## Isca1 – Iron-sulfur cluster assembly 1 homolog, mitochondrial, Mus musculus

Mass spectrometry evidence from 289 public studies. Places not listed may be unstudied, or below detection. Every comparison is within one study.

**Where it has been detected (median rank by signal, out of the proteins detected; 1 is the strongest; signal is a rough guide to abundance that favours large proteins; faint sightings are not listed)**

sperm	#850 of 4200 (3 studies, 720 to 1800)
gonadal white adipocytes	#1200 of 7600 (1 study)
oocytes	#980 of 3600 (4 studies, 370 to 3100)
MII oocytes	#1200 of 5200 (3 studies, 1100 to 1600)
4-cell embryo	#1100 of 3600 (2 studies, 1100 to 1200)
1-cell embryo	#1000 of 2500 (1 study)
kidney tubules	#1600 of 6100 (2 studies, 840 to 2300)
midbrain	#1500 of 5100 (1 study)
left ventricle	#1500 of 4900 (4 studies, 1200 to 1900)
right ventricle	#1500 of 4900 (3 studies, 1100 to 2000)
right atrium	#1600 of 5500 (2 studies, 1200 to 2000)
frontal cortex	#1600 of 5400 (2 studies, 790 to 2400)
left atrium	#1600 of 5300 (2 studies, 1200 to 2000)
nucleus accumbens	#1600 of 5400 (1 study)
8-cell embryo	#1400 of 3900 (2 studies, 1300 to 1500)
late 1-cell embryo	#1700 of 5200 (2 studies, 1200 to 2300)
oocytes and preimplantation embryos	#1200 of 2600 (1 study)
brown adipose tissue	#1600 of 4600 (7 studies, 1100 to 1900)
adipose tissue	#2000 of 6500 (1 study)
heart left ventricle	#1700 of 4600 (4 studies, 1200 to 2300)
morula	#1600 of 4300 (2 studies, 1600 to 1700)
Purkinje cells	#1300 of 2600 (1 study)
full-grown oocytes	#1400 of 3200 (2 studies, 1200 to 1700)
late 2-cell embryo	#1900 of 5200 (2 studies, 1100 to 2600)
heart	#1700 of 4300 (24 studies, middle half 1400 to 2000)
hepatoma cells	#2500 of 8600 (1 study)
cerebellum	#2100 of 6000 (7 studies, 1800 to 3700)
cortex	#2100 of 5400 (2 studies, 1700 to 2500)
forebrain	#2500 of 7600 (1 study)
brain endothelial cells	#2400 of 7200 (1 study)
dorsal root ganglion	#2500 of 7900 (3 studies, 2300 to 4200)
cultured hippocampal neurons	#1900 of 4400 (1 study)
2-cell embryo	#1400 of 2200 (1 study)
spinal cord	#2100 of 5300 (2 studies, 1500 to 2800)
embryonic fibroblasts	#2400 of 6800 (7 studies, 1600 to 6100)
germinal vesicle oocytes	#1800 of 3800 (2 studies, 950 to 2700)
skeletal muscle	#1800 of 3700 (7 studies, 1100 to 3300)
heart infarct border zone	#1600 of 2900 (1 study)
astrocytes	#2400 of 6200 (1 study)
cardiac outflow tract	#2500 of 6200 (1 study)
colon epithelium (Mus musculus with Citrobacter rodentium)	#2600 of 6300 (1 study)
dentate gyrus	#2200 of 4700 (1 study)
glomerulus	#2800 of 7200 (2 studies, 1700 to 3800)
muscle-tendon junction	#1900 of 3400 (1 study)
gastrocnemius muscle	#2300 of 4700 (2 studies, 1200 to 3400)
colon epithelial cells	#2900 of 7300 (2 studies, 2700 to 3200)
intestine	#2300 of 4500 (1 study)
cerebral cortex	#2800 of 6600 (9 studies, middle half 2200 to 3000)
striatum	#2700 of 5700 (7 studies, 1700 to 4000)
hippocampus	#2600 of 5200 (23 studies, middle half 2300 to 2900)
brain	#2800 of 5800 (29 studies, middle half 2300 to 3300)
hypothalamus	#2900 of 6300 (6 studies, 1800 to 3500)
hippocampal CA pyramidal cell layer	#2300 of 3800 (1 study)
pancreatic cancer organoids	#2700 of 5100 (1 study)
spleen	#3400 of 7800 (6 studies, 3100 to 5400)
liver-recruited macrophages	#2600 of 4600 (1 study)
diaphragm	#3000 of 6100 (1 study)
prefrontal cortex	#2900 of 5600 (4 studies, 1500 to 3300)
splenic red pulp macrophages	#3100 of 6400 (1 study)
soleus muscle	#2700 of 4900 (4 studies, 2600 to 3400)
cultured microglia	#3300 of 7000 (1 study)
kidney	#3000 of 5900 (13 studies, middle half 2300 to 3800)
blastocyst	#2800 of 5100 (2 studies, 2700 to 2900)
hematopoietic progenitor cells	#3200 of 6600 (1 study)
retina	#2900 of 5400 (6 studies, 850 to 5000)
neuroblastoma tumor	#3600 of 8200 (2 studies, 2400 to 4900)
thalamus	#3800 of 8800 (1 study)
cortical neurons	#3400 of 6900 (3 studies, 2800 to 4800)
osteoclasts	#2400 of 3500 (1 study)
corpus callosum	#2900 of 5100 (2 studies, 2100 to 3700)
peritoneal macrophages	#3400 of 6800 (1 study)
tenocytes	#3300 of 6200 (1 study)
hippocampal neurons	#3600 of 7300 (2 studies, 2600 to 4600)
intestinal crypts	#2700 of 4100 (1 study)
forebrain excitatory neurons	#2900 of 4700 (1 study)
testis	#3900 of 8400 (5 studies, 920 to 6000)
quadriceps muscle	#2800 of 4200 (2 studies, 2000 to 3600)
bone marrow	#3700 of 7600 (2 studies, 3200 to 4300)
subcutaneous adipose tissue	#4000 of 8700 (1 study)
circle of Willis	#2700 of 4000 (1 study)
RAW264.7 cells	#3000 of 4500 (2 studies, 1800 to 4200)
hepatocytes	#3700 of 7100 (2 studies, 2900 to 4500)
BV-2 cells	#4000 of 8100 (1 study)
thoracic aorta	#4000 of 7900 (1 study)
spermatogonia	#3000 of 4600 (1 study)
epididymal white adipose tissue	#3100 of 4800 (1 study)
microglia	#3600 of 6300 (5 studies, 3200 to 4900)
aorta	#3100 of 4800 (1 study)
primary hepatocytes	#3200 of 4900 (2 studies, 2900 to 3400)
preCFU-E bone marrow progenitors	#3000 of 4400 (1 study)
bEnd.3 cells	#3500 of 5600 (1 study)
visceral adipose tissue	#4400 of 8700 (1 study)
CD8+ T cells	#4000 of 7400 (4 studies, 3700 to 4500)
pelvis	#3700 of 6100 (1 study)
gonadal adipose tissue	#3800 of 6400 (1 study)
pluripotent stem cells	#4000 of 7000 (1 study)
marginal zone B cells	#3400 of 4900 (1 study)
splenic marginal zone B cells	#3400 of 4900 (1 study)
neural retina	#3800 of 6200 (2 studies, 3600 to 4000)
ML-1 cells	#4100 of 7000 (1 study)
liver	#4100 of 6800 (18 studies, middle half 3100 to 4400)
small intestine	#4100 of 6900 (1 study)
bone marrow inflammatory monocytes	#4100 of 6700 (1 study)
intestinal epithelial cells	#4400 of 7300 (1 study)
blood progenitor cells	#4700 of 8300 (1 study)
lung	#4200 of 6600 (5 studies, 2400 to 4400)
lung fibroblasts	#4400 of 7100 (1 study)
embryonic stem cells	#4400 of 7000 (4 studies, 1400 to 4900)
Th2 cells	#4500 of 7200 (1 study)
cytotoxic T cells	#4300 of 6600 (1 study)
C2C12 cells	#4500 of 7200 (1 study)
T cells	#4200 of 6100 (1 study)
sciatic nerve	#4500 of 7100 (2 studies, 4300 to 4800)
NIH-3T3 cells	#4400 of 6800 (1 study)
forearm bone	#4400 of 6400 (1 study)
femur	#4300 of 6200 (1 study)
CD4+ T cells	#4600 of 7100 (2 studies, 4300 to 4900)
spinal cord stem cell cultures	#4900 of 7700 (1 study)
subcutaneous white adipose tissue	#4700 of 7100 (2 studies, 3800 to 5600)
glomeruli	#5500 of 9700 (1 study)
colon	#5400 of 9400 (2 studies, 4900 to 6000)
stomach	#5000 of 7700 (1 study)
large intestine	#5000 of 7300 (1 study)
pancreas	#5300 of 7900 (1 study)
ovary	#5300 of 7900 (1 study)
MIN6 cells	#5600 of 8300 (1 study)

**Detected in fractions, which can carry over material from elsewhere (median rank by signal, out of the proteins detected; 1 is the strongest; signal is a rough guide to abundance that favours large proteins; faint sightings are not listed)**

heart, mitochondria	#330 of 1700 (3 studies, 300 to 340)
brain, mitochondria	#480 of 1900 (1 study)
mesothelial cells, membranes	#1000 of 6000 (1 study)
heart left ventricle, soluble fraction	#1000 of 3800 (1 study)
small intestinal epithelial cells, membranes	#1900 of 6400 (1 study)

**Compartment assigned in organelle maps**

mitochondrion	E14TG2a cells

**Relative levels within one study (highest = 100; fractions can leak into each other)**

MII oocytes 100, 4-cell embryo 100, late 2-cell embryo 99, late 1-cell embryo 99, down to blastocyst 38
heart 100, brain 59, skeletal muscle 36, spleen 31, down to lung 9
dorsal spinal cord 100, dorsal root ganglion 55, sciatic nerve 8
fractions of 4T1 cells: motile vesicles 100, blebbisomes 62, 2800 g pellet 7, large extracellular vesicles 2

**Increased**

primary B cells from mouse lymph nodes | activated vs naive | 1.9x (n=3)
CD19+ B cells sorted from lymph nodes of adult C57BL/6 mice | LPS and IL-4 (24 h) vs naive | 1.5x (n=3)
B cells purified from lymph nodes of adult C57BL/6 mice | anti-CD40 (40 h) vs naive | 1.7x (n=3)
B cells purified from lymph nodes of adult C57BL/6 mice | anti-CD40 + IL-4 (40 h) vs naive | 1.7x (n=3)
B cells purified from lymph nodes of adult C57BL/6 mice | anti-IgM (40 h) vs naive | 2.3x (n=3)
B cells purified from lymph nodes of adult C57BL/6 mice | anti-IgM + anti-CD40 (40 h) vs naive | 2.4x (n=3); this study has 2 more such comparisons
brain of C57BL/6J mice | 4 weeks vs 1 week of age | 2.2x (n=9)
mitochondria isolated from immortalized mouse brown adipocytes differentiated in culture | Mtch2 siRNA knockdown vs control siRNA | 1.6x (n=4)
crude mitochondrial fraction from brown adipose tissue of adult mice | cold (6 °C) for 3 days vs thermoneutrality (30 °C) | 1.5x (n=3)
brown adipose tissue of mice | 12 weeks high-fat diet vs chow diet, in wild type | 2x (n=4)
mouse embryonic fibroblasts and early iPSC colonies during reprogramming with Yamanaka factors | CYLD-deficient vs wild-type, day 4 of reprogramming | 1.8x (n=3)
mouse embryonic fibroblasts | CLPP siRNA vs non-targeting control siRNA | 1.5x (n=4)
primary hepatocytes isolated from mouse liver, cultured | Lrrc58 siRNA B vs scramble siRNA | 1.5x (n=5)
kidney of C57BL/6J mice | 4 weeks vs 1 week of age | 1.6x (n=10)
liver of mice | liver-specific Lonp1 knockout vs wild type | 1.9x (n=3)
oocytes isolated from mouse ovaries | postnatal day 15 vs day 10 | 4.4x (n=6)
oocytes isolated from mouse ovaries | postnatal day 21 vs day 15 | 1.5x (n=6)
RAW264.7-Dox-Cas9 mouse macrophage cells with Cas9 induced by doxycycline | LPS vs untreated, in ROSA control knockout cells | 1.8x (n=3)
sorted male germ cells from mouse testis | early pachytene vs zygotene spermatocytes | 1.8x (n=3)
subcutaneous white adipose tissue of male C57BL/6J mice | cold (5 °C) vs thermoneutral (30 °C), 3 weeks | 3.1x (n=5)

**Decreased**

blastocysts from C57BL/6J female x PWK/PhJ male mice, cultured in vitro from 8-cell embryos vs full-grown oocytes of C57BL/6J female mice | blastocyst vs full-grown oocyte | 3x (n=2)
tibial bone marrow of adult male C57BL/6JCrl mice | adenine-induced chronic kidney disease vs control diet, both vehicle-treated | 1.6x (n=5)
membrane fraction of bone marrow cells from INR leukemic mice co-cultured with bone marrow endothelial cells | Compound 27 Elovl1 inhibitor (7 days) vs vehicle | 1.6x (n=3)
EpCAM+ colonic epithelial cells sorted from distal colon of C57BL/6 mice | wild-type C. rodentium-attached cells (6 dpi) vs uninfected | 1.5x (n=3)
EpCAM+ colonic epithelial cells sorted from distal colon of C57BL/6 mice | CRM12 C. rodentium-attached cells (6 dpi) vs uninfected | 1.3x (n=3)
heart tissue of mice | heterozygous Chchd10 mutant knock-in vs wild type | 1.4x (n=4)
Percoll-purified mitochondria from hearts of mice | Tfam knockout vs control | 1.8x (n=2)
Percoll-purified mitochondria from hearts of mice | Mterf4 knockout vs control | 1.9x (n=4)
Percoll-purified mitochondria from hearts of mice | Lrpprc knockout vs control | 1.7x (n=3)
NP-40 soluble fraction of left ventricles of 14-17 week old mice | Rbm20 R636Q knock-in vs wild type | 1.3x (n=6)
cytoplasmic fraction of livers from 3-month-old C57BL/6 mice | hepatocyte-specific Atg7 knockout vs control | 1.6x
mouse MBEC4 brain microvascular endothelial cells | low arginine vs normal arginine medium, both with GCN2iB | 1.9x (n=3)
oocyte-like cells (mini-oocytes) induced in culture from mouse embryonic stem cells vs fully grown oocytes collected from ovaries of mice | 8F mini-oocytes (day 21) vs in vivo fully grown oocytes | 7.7x (n=3)
oocytes isolated from mouse ovaries | postnatal day 5 vs day 2 | 1.5x (n=6)
pancreas of mice | cerulein-induced acute pancreatitis vs sham | 1.7x (n=6)
sorted male germ cells from mouse testis | round spermatids vs late diplotene spermatocytes | 1.8x (n=3)
spleen of C57BL/6J mice | 4 weeks vs 1 week of age | 1.5x (n=10)
spleen of C57BL/6J mice | 8 weeks vs 4 weeks of age | 2x (n=10)
synaptic membrane fraction from striatum of mice | glutamatergic neuron-specific Fbxo7 knockout vs wild type | 2.3x (n=3)
testes of adult mice | Mov10l1 conditional knockout vs littermate control | 3.5x (n=5)

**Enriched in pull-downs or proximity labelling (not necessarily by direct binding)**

APEX2 proximity-labelling streptavidin pull-downs from mouse C2C12 myoblasts | Twinkle-K320E-APEX2 vs empty vector | quantified only in K320E-APEX2 (n=3)

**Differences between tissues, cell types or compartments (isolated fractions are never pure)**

extracellular vesicles from mouse 4T1 breast cancer cells | MoVes vs small EVs | quantified only in MoVes (n=3)
extracellular vesicles from mouse 4T1 breast cancer cells | MoVes vs large EVs | 48x higher (n=3)
Mus musculus | dorsal spinal cord vs dorsal root ganglia | 1.8x higher (n=6)
Mus musculus | kidney vs brain | 1.3x lower (n=2)
Mus musculus | liver vs brain | 1.6x lower (n=2)
heart tissue of mice | right atrium vs right ventricle | 1.8x lower (n=3)